ASSY (Argininosuccinate synthase), Salmo salar

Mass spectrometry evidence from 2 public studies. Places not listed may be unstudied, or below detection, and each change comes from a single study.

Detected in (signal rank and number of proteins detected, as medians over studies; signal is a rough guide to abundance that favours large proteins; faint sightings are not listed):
- skin mucus [no. 78 of 860 (1 study)]
- pituitary gland [no. 370 of 9400 (1 study)]
- telencephalon [no. 560 of 9700 (1 study)]
- medulla oblongata [no. 1200 of 9100 (1 study)]
- optic tectum [no. 2000 of 9400 (1 study)]
- cerebellum [no. 2200 of 9300 (1 study)]